Aladin (Aaas) in Mus musculus [P58742]

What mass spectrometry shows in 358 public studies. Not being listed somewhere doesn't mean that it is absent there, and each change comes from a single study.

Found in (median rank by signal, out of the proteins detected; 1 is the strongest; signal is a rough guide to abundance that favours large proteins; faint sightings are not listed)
  blood myeloid cells [#71 of 6000 (1 study)]
  circle of Willis [#240 of 4000 (1 study)]
  mini-oocytes [#390 of 6000 (1 study)]
  bone marrow-derived dendritic cells [#370 of 3200 (1 study)]
  orthotopic ovarian tumor [#290 of 930 (1 study)]
  monocytic MDSCs [#470 of 1900 (1 study)]
  MIN6 cells [#1100 of 8300 (1 study)]
  KP-1 cells [#760 of 3600 (1 study)]
  cerebral microvessels [#630 of 2300 (1 study)]
  MII oocytes [#960 of 5200 (3 studies, 940 to 1600)]
  marginal zone B cells [#950 of 4900 (1 study)]
  splenic marginal zone B cells [#960 of 4900 (1 study)]
  germinal vesicle oocytes [#890 of 3800 (2 studies, 710 to 1100)]
  full-grown oocytes [#860 of 3200 (2 studies, 520 to 1200)]
  KPK cells [#920 of 3700 (1 study)]
  brain endothelial cells [#1200 of 5500 (3 studies, 910 to 2400)]
  J774A.1 cells [#1300 of 5900 (1 study)]
  late 1-cell embryo [#1400 of 5200 (2 studies, 820 to 2000)]
  CGR8 cells [#1500 of 6000 (1 study)]
  oocytes [#890 of 2000 (7 studies, 340 to 1600)]
  late 2-cell embryo [#1400 of 5200 (2 studies, 1000 to 1800)]
  Neuro-2a cells [#1700 of 7200 (2 studies, 1600 to 1800)]
  bone marrow pro/pre-B cells [#1300 of 4200 (1 study)]
  cardiac outflow tract [#1600 of 6200 (1 study)]
  lymph node fibroblastic reticular cells [#1100 of 2800 (1 study)]
  spinal cord neural stem cells [#1500 of 5400 (1 study)]
  BMA3.1A7 cells [#1600 of 5500 (1 study)]
  retinal progenitor cells [#1500 of 4700 (1 study)]
  fetal liver HSPCs [#1300 of 3800 (1 study)]
  bone marrow inflammatory monocytes [#1800 of 6700 (1 study)]
  Hepa 1-6 cells [#1700 of 6100 (2 studies, 1500 to 1900)]
  cytotoxic T cells [#1800 of 6600 (5 studies, 1600 to 2800)]
  fibroblasts [#1800 of 6400 (2 studies, 1500 to 2000)]
  blood progenitor cells [#2000 of 8300 (1 study)]
  kidney medullary cells [#1400 of 4200 (1 study)]
  head [#1700 of 5800 (1 study)]
  gastruloids [#1600 of 5000 (1 study)]
  IMG microglial cells [#2000 of 7700 (2 studies, 1900 to 2200)]
  immortalized macrophages [#1700 of 4900 (1 study)]
  CD8+ T cells [#1900 of 6600 (13 studies, middle half 1700 to 2900)]
  hepatoma cells [#2200 of 8600 (1 study)]
  1-cell embryo [#1100 of 2000 (2 studies)]
  intestinal organoids [#1800 of 5300 (2 studies, 1700 to 1800)]
  embryo [#1800 of 5400 (2 studies, 1200 to 2400)]
  osteoclasts [#1400 of 3400 (1 study)]
  RAW264.7 cells [#1800 of 5300 (3 studies, 1200 to 1800)]
  Th2 cells [#2100 of 7200 (2 studies, 1700 to 2400)]
  BV-2 cells [#1900 of 6100 (4 studies, 1300 to 2700)]
  4-cell embryo [#1500 of 3600 (2 studies, 1300 to 1700)]
  2-cell embryo [#1100 of 1800 (2 studies, 990 to 1100)]
  C2C12 cells [#1900 of 6100 (2 studies, 1000 to 2800)]
  blastocyst [#1600 of 4200 (3 studies, 1400 to 2600)]
  TtT/GF cells [#1100 of 2000 (1 study)]
  pre-B cells [#1400 of 3100 (1 study)]
  gonadal white adipocytes [#2200 of 7600 (1 study)]
  bone marrow [#2200 of 7600 (2 studies, 1000 to 3400)]
  nucleus pulposus [#1700 of 4300 (1 study)]
  ML-1 cells [#2200 of 7000 (1 study)]
  MEF cells [#1900 of 5100 (1 study)]
  lineage-negative bone marrow cells [#1700 of 4000 (1 study)]
  embryonic fibroblasts [#2100 of 6400 (20 studies, middle half 1800 to 2500)]
  astrocytes [#2200 of 6800 (2 studies, 1700 to 2600)]
  AML cells [#2000 of 5600 (1 study)]
  muscle satellite cells [#1400 of 2700 (1 study)]
  mIMCD-3 cells [#1900 of 5100 (2 studies, 1800 to 2000)]
  spermatogonia [#2100 of 5900 (2 studies, 1700 to 2400)]
  small cell lung cancer cells [#2000 of 5700 (1 study)]
  pancreatic epithelial cells [#2000 of 5400 (1 study)]
  primary myoblasts [#1900 of 5000 (2 studies, 1600 to 2300)]
  Pfa1 embryonic fibroblasts [#1400 of 2800 (1 study)]
  E0771 cells [#2100 of 6000 (1 study)]
  small intestine epithelium [#1800 of 4200 (2 studies, 1400 to 2200)]
  NIH-3T3 cells [#2000 of 5300 (6 studies, 1000 to 3000)]
  metaphase II oocytes [#1100 of 1600 (1 study)]
  embryonic stem cells [#2000 of 5000 (24 studies, middle half 1500 to 2600)]
  immortalized bone marrow-derived macrophages [#2000 of 5100 (3 studies, 1800 to 2700)]
  T-cell blasts [#1900 of 4100 (1 study)]
  neuroblastoma tumor [#2600 of 8200 (2 studies, 1600 to 3600)]
  CD4+ T cells [#2400 of 7100 (7 studies, 1900 to 3800)]
  liver-recruited macrophages [#2000 of 4600 (1 study)]
  hematopoietic progenitor cells [#2400 of 6600 (1 study)]
  N9 microglia [#2300 of 6300 (1 study)]
  MutuDC cells [#2400 of 6400 (1 study)]
  spleen T cells [#1700 of 3300 (1 study)]
  LLC cells [#2200 of 5500 (1 study)]
  glomeruli [#2900 of 9700 (1 study)]
  activated T cells [#1400 of 2300 (1 study)]
  reprogrammed hepatocytes [#1900 of 3800 (1 study)]
  B16 cells [#2300 of 5600 (1 study)]
  thymus [#2800 of 7800 (3 studies, 2100 to 2800)]
  podocytes [#2700 of 7400 (1 study)]
  LM3 cells [#2400 of 5800 (1 study)]
  anterior presomitic mesoderm [#2700 of 7500 (1 study)]
  8-cell embryo [#2000 of 3900 (2 studies, 1600 to 2400)]
  B16-F10 cells [#2700 of 7400 (1 study)]
  microglia [#2500 of 6300 (7 studies, 2100 to 3800)]
  hepatocytes [#2700 of 7100 (2 studies, 2500 to 2900)]
  skin fibroblasts [#2400 of 5400 (1 study)]
  spinal cord macrophages [#2900 of 8400 (1 study)]
  testis [#2800 of 7800 (4 studies, 2300 to 6800)]
  bone marrow-derived macrophages [#2500 of 6200 (8 studies, middle half 2000 to 2900)]
  neural stem cells [#2100 of 4000 (3 studies, 760 to 2400)]
  somites [#2800 of 7500 (1 study)]
  CLU177 cells [#2100 of 4100 (1 study)]
  cortical cultures (Mus musculus with Human alphaherpesvirus 1) [#2100 of 4100 (1 study)]
  lung adenocarcinoma cells [#2400 of 5500 (1 study)]
  pancreatic cancer organoids [#2400 of 5100 (1 study)]
  preCFU-E bone marrow progenitors [#2200 of 4400 (1 study)]
  Hoxb8-derived neutrophils [#2100 of 3900 (1 study)]
  Ba/F3 cells [#2400 of 4900 (3 studies, 1700 to 2400)]
  intestinal epithelial cells [#2900 of 7300 (1 study)]
  splenic red pulp macrophages [#2700 of 6400 (1 study)]
  bone marrow neutrophils [#2200 of 4100 (2 studies, 1900 to 2500)]
  Hoxb8 progenitor cells [#2400 of 4800 (1 study)]
  subcutaneous adipose tissue [#3200 of 8700 (1 study)]
  activated B cells [#3000 of 7800 (2 studies, 2800 to 3200)]
  lung tumor [#2600 of 5500 (1 study)]
  oocytes and preimplantation embryos [#1800 of 2600 (1 study)]
  cultured microglia [#2900 of 7000 (1 study)]
  sperm [#2300 of 4600 (2 studies, 1900 to 2700)]
  NCU10K cells [#2100 of 3600 (1 study)]
  morula [#2300 of 4300 (2 studies, 1800 to 2700)]
  spermatocytes [#2900 of 7000 (1 study)]
  Pfa1 cells [#2200 of 4100 (1 study)]
  visceral adipose tissue [#3300 of 8700 (1 study)]
  iKras PDAC cells [#2500 of 5100 (1 study)]
  muscle stem cells [#2700 of 5900 (2 studies, 2200 to 3200)]
  T cells [#2900 of 6800 (2 studies, 2000 to 3800)]
  activated CD4+ T cells [#2400 of 4600 (2 studies, 2200 to 2700)]
  spinal cord stem cell cultures [#2500 of 4900 (1 study)]
  Y1 cells [#2100 of 3400 (1 study)]
  spleen B cells [#2800 of 5900 (2 studies, 2000 to 3600)]
  preMegE bone marrow progenitors [#2400 of 4200 (1 study)]
  bone marrow monocytes [#2300 of 4100 (1 study)]
  Th17 cells [#2500 of 4600 (2 studies, 1900 to 3100)]
  pluripotent stem cells [#3100 of 7000 (1 study)]
  ileum [#2900 of 6100 (1 study)]
  posterior presomitic mesoderm [#3200 of 7400 (1 study)]
  bEnd.3 cells [#2700 of 5300 (2 studies, 2400 to 3100)]
  round spermatids [#3100 of 7000 (1 study)]
  forebrain excitatory neurons [#2600 of 4700 (1 study)]
  quadriceps muscle [#2600 of 4700 (2 studies, 2000 to 3100)]
  colon epithelium (Mus musculus with Citrobacter rodentium) [#3000 of 6300 (1 study)]
  small intestine [#3100 of 6900 (1 study)]
  preosteoclasts [#2800 of 5600 (1 study)]
  tenocytes [#3000 of 6200 (1 study)]
  NSC-34 cells [#3100 of 6300 (1 study)]
  colon epithelial cells [#3200 of 6800 (3 studies, 1400 to 4700)]
  skin [#2900 of 5500 (2 studies, 1800 to 4000)]
  lung neutrophils [#2500 of 4200 (1 study)]
  cortical neurons [#3100 of 6000 (5 studies, 2600 to 5900)]
  B cells [#3200 of 6800 (2 studies, 2700 to 3800)]
  cancer-associated fibroblasts [#3000 of 5500 (1 study)]
  pancreas [#3500 of 7400 (2 studies, 2200 to 4700)]
  cortical cultures [#2600 of 4200 (1 study)]
  naive CD4+ T cells [#2600 of 4200 (2 studies)]
  naive CD8+ T cells [#2800 of 4700 (2 studies, 2400 to 3200)]
  pericytes [#2900 of 5000 (1 study)]
  ovary [#3400 of 6900 (2 studies, 3100 to 3700)]
  embryonic cerebral cortex [#3200 of 6200 (2 studies, 2800 to 3600)]
  GT1-7 cells [#2500 of 3700 (1 study)]
  γδT17 cells [#3200 of 6100 (1 study)]
  spleen [#3700 of 7800 (8 studies, middle half 2800 to 4000)]
  peritoneal macrophages [#3500 of 6800 (1 study)]
  colon [#4000 of 8800 (3 studies, 2700 to 4000)]
  distal colon [#3300 of 6000 (1 study)]
  proximal colon [#3300 of 5900 (1 study)]
  brown adipose tissue [#3800 of 7900 (1 study)]
  embryo head [#3700 of 7400 (1 study)]
  pancreatic islets [#4000 of 8500 (2 studies, 3200 to 4800)]
  primary neurons [#4100 of 9200 (1 study)]
  heart [#3400 of 6200 (4 studies, 1300 to 4000)]
  cortical neurons (Mus musculus with West Nile virus) [#3000 of 4800 (1 study)]
  activated splenocytes [#3100 of 5000 (1 study)]
  pancreatic cancer cells [#3700 of 7100 (1 study)]
  calvarial osteoblasts [#3100 of 4800 (1 study)]
  cerebellum [#3500 of 6200 (2 studies, 3000 to 4000)]
  cecum [#2900 of 4200 (1 study)]
  calvaria [#3000 of 4600 (1 study)]
  lung [#3700 of 6800 (8 studies, middle half 3200 to 4400)]
  jejunum [#3300 of 5400 (3 studies, 2500 to 4800)]
  gastric epithelial cells [#3000 of 4400 (1 study)]
  cortical astrocytes [#3700 of 6500 (1 study)]
  liver [#3700 of 6600 (22 studies, middle half 3400 to 4000)]
  hippocampal neurons [#4000 of 7300 (2 studies, 3000 to 4900)]
  adipose tissue [#3800 of 6500 (1 study)]
  neocortex [#3400 of 5100 (1 study)]
  glomerulus [#4000 of 7200 (2 studies, 3500 to 4500)]
  colon (Mus musculus with Citrobacter rodentium) [#3300 of 4700 (1 study)]
  cardiomyocytes [#3700 of 5800 (2 studies, 3300 to 4000)]
  retina [#3800 of 6100 (3 studies, 2900 to 4900)]
  kidney [#4000 of 6700 (8 studies, middle half 3400 to 4400)]
  nucleus accumbens [#3600 of 5400 (1 study)]
  striatum [#4000 of 6600 (2 studies, 2300 to 5800)]
  thoracic aorta [#4500 of 7900 (1 study)]
  hypothalamus [#4000 of 6000 (1 study)]
  stomach [#4600 of 8000 (2 studies, 4500 to 4700)]
  brain [#4000 of 6000 (10 studies, middle half 3700 to 4200)]
  hippocampus [#4400 of 7000 (6 studies, 1700 to 4700)]
  epididymal white adipose tissue [#4300 of 6700 (2 studies, 3800 to 4800)]
  lymph node T cells [#4500 of 7000 (1 study)]
  lung fibroblasts [#4600 of 7100 (1 study)]
  gonadal adipose tissue [#4400 of 6400 (1 study)]
  forebrain [#4900 of 7600 (1 study)]
  cortex [#4700 of 6700 (1 study)]
  thalamus [#5500 of 8800 (1 study)]
  dorsal root ganglion [#5500 of 8800 (2 studies, 5300 to 5700)]
  kidney glomerulus [#6100 of 8800 (1 study)]

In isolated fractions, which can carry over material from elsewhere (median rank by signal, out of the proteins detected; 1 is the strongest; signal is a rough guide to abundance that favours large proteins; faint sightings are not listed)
  C2C12 cells, nucleus [#560 of 5800 (1 study)]
  brain, pericentric heterochromatin [#550 of 2800 (1 study)]
  mesothelial cells, membranes [#810 of 6000 (1 study)]
  liver, pericentric heterochromatin [#500 of 2100 (1 study)]
  pluripotent stem cells, chromatin [#840 of 5600 (1 study)]
  hepatic stellate cells, membranes [#800 of 3900 (1 study)]
  brain, nucleus [#800 of 3100 (1 study)]
  J774 macrophages, light membranes [#860 of 3100 (1 study)]
  bone marrow, membranes [#1500 of 8500 (1 study)]
  small intestinal epithelial cells, membranes [#1300 of 6400 (1 study)]
  embryonic stem cells, nucleus [#1800 of 6700 (1 study)]

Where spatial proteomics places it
  nucleus [liver]

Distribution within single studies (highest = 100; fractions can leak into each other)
  MII oocytes 100, 4-cell embryo 77, late 2-cell embryo 76, late 1-cell embryo 75, down to morula 47
  fractions of 4T1 cells: blebbisomes 100, motile vesicles 62, 2800 g pellet 44, large extracellular vesicles 24, down to small extracellular vesicles 13

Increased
  anti-CD40 + IL-4 (40 h) vs naive [B cells purified from lymph nodes of adult C57BL/6 mice]: 1.8-fold (n=3)
  anti-IgM (40 h) vs naive [B cells purified from lymph nodes of adult C57BL/6 mice]: 1.9-fold (n=3)
  anti-IgM + anti-CD40 (40 h) vs naive [B cells purified from lymph nodes of adult C57BL/6 mice]: 2.1-fold (n=3)
  anti-IgM + anti-CD40 + IL-4 (40 h) vs naive [B cells purified from lymph nodes of adult C57BL/6 mice]: 2-fold (n=3)
  anti-IgM + IL-4 (40 h) vs naive [B cells purified from lymph nodes of adult C57BL/6 mice]: 1.8-fold (n=3)
  mTOR inhibitor (5 days) vs normal E4.5 [single pre-implantation mouse embryos]: 2-fold (n=4)
  CD3/CD28 activation for 24 h vs non-stimulated, empty vector [primary CD4+ T cells from mice transduced with an empty vector]: 1.5-fold (n=4)
  CD3/CD28 activation for 48 h vs non-stimulated, empty vector [primary CD4+ T cells from mice transduced with an empty vector]: 1.7-fold (n=4)
  DSS colitis day 80 vs healthy [decellularized extracellular matrix of colon from mice]: 2.5-fold (n=5)
  CYLD-deficient vs wild-type, day 3 of reprogramming [mouse embryonic fibroblasts and early iPSC colonies during reprogramming with Yamanaka factors]: 1.7-fold (n=3)
  CYLD-deficient vs wild-type, day 4 of reprogramming [mouse embryonic fibroblasts and early iPSC colonies during reprogramming with Yamanaka factors]: 1.8-fold (n=3)
  wild-type Citrobacter rodentium infection vs uninfected [intestinal epithelial cells isolated from the colon of mice]: 1.3-fold (n=2)
  CCl4 vs olive oil control [liver of male C57BL/6 mice]: 1.4-fold (n=3)
  hepatocyte-specific Atg7 knockout vs control [cytoplasmic fraction of livers from 3-month-old C57BL/6 mice]: 4.4-fold
  hepatocyte Atg7 knockout with p62 S351A vs control [cytoplasmic fraction of livers from 3-month-old C57BL/6 mice]: 3.1-fold
  hepatocyte Atg7 knockout with p62 T352A vs control [cytoplasmic fraction of livers from 3-month-old C57BL/6 mice]: 2.5-fold
  postnatal day 15 vs day 10 [oocytes isolated from mouse ovaries]: 1.7-fold (n=6)
  high-fat diet vs control diet [subcutaneous white adipose tissue of adult male C57BL/6 mice]: 2.3-fold (n=6)

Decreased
  blastocyst vs full-grown oocyte [blastocysts from C57BL/6J female x PWK/PhJ male mice, cultured in vitro from 8-cell embryos vs full-grown oocytes of C57BL/6J female mice]: 2.4-fold (n=2)
  C. rodentium-attached vs non-attached cells, wild-type infection at 6 dpi [EpCAM+ colonic epithelial cells sorted from distal colon of C57BL/6 mice]: 1.4-fold (n=3)
  Pam3CSK4 priming then transfected Kdo2-lipid A vs untreated [immortalized bone-marrow-derived macrophages from mice]: 2.9-fold (n=3)
  differentiated enterocyte-like state (Wnt inhibition with IWP-2) vs crypt-like state (Wnt stimulation with CHIR99021) [mini-gut organoids grown from mouse Lgr5+ intestinal stem cells in Matrigel]: 1.7-fold (n=3)
  differentiated (Wnt inhibition, IWP-2) vs crypt-like (Wnt stimulation, CHIR99021) [mini-gut organoids grown in Matrigel from mouse Lgr5+ intestinal stem cells]: 1.7-fold (n=3)
  4 weeks vs 1 week of age [kidney of C57BL/6J mice]: 1.7-fold (n=10)
  IL-4 vs untreated [cultured primary mouse mast cells]: 1.6-fold (n=4)
  IgE and IL-4 vs untreated [cultured primary mouse mast cells]: 2-fold (n=4)
  ERK inhibitor (24 h) vs DMSO [primary myoblasts isolated from mouse gastrocnemius muscle and expanded in culture]: 1.7-fold (n=3)

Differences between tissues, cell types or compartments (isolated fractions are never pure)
  MoVes vs small EVs [extracellular vesicles from mouse 4T1 breast cancer cells]: 5.3-fold higher (n=3)
  MoVes vs large EVs [extracellular vesicles from mouse 4T1 breast cancer cells]: 2.2-fold higher (n=3)
  brain capillary fraction vs whole brain lysate [Mus musculus]: 2.6-fold higher (n=4)
  isolated brain endothelial cells vs full brain tissue [Mus musculus]: 4.2-fold higher (n=4)
  kidney vs liver, ZT7 [Mus musculus nuclear extract]: 2-fold lower (n=3)
  pericentric heterochromatin vs whole nuclei, liver [Mus musculus liver]: 22-fold higher (n=3)
  lung vs liver, ZT7 [Mus musculus nuclear extract]: 2-fold lower (n=3)
  nucleus vs cytosol [mouse neural stem cells]: 1.5-fold lower (n=4)
  pDC vs cDC2 [Mus musculus]: 1.8-fold lower (n=4)
  podocytes vs endothelial cells [Mus musculus]: 1.7-fold higher (n=5)
  TIS vs parental cell lysate [Mus musculus T-cell blasts]: 6.1-fold lower (n=3)
  exosomes vs parental cell lysate [Mus musculus T-cell blasts]: 2.2-fold lower (n=3)
  exosomes vs parental cell lysate [Mus musculus T-cell blasts]: 3.2-fold lower (n=3)

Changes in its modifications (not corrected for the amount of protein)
  S495 phosphorylation (P58742): chronic insulin vs untreated, both insulin-stimulated [mouse 3T3-L1 adipocytes differentiated in culture]: 1.8-fold lower (n=4)